# Pla2g12b – Group XIIB secretory phospholipase A2-like protein in Rattus norvegicus

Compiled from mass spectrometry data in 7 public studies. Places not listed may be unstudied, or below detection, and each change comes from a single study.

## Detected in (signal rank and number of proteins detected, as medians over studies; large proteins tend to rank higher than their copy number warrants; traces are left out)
• liver; #2200 of 3900 (6 studies, 1700 to 2500)

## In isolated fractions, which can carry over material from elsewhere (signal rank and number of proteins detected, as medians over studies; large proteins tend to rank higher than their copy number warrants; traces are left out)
• liver, microsomes; #1100 of 5400 (1 study)

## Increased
• pregnancy (day 18 of gestation) vs non-pregnant [liver of adult female Wistar rats]: 1.7× (n=7)